Rattus norvegicus rCG_21066 [D3ZJW6]

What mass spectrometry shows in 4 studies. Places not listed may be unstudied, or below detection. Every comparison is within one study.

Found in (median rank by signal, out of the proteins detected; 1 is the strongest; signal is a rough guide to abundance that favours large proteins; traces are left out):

  cerebrospinal fluid	no. 130 of 990 (1 study)
  periodontal ligament	no. 150 of 600 (1 study)
  urine	no. 830 of 1900 (1 study)

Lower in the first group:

  hearts of young Sprague-Dawley rats, males and females pooled; doxorubicin vs saline: 2.3× (n=6)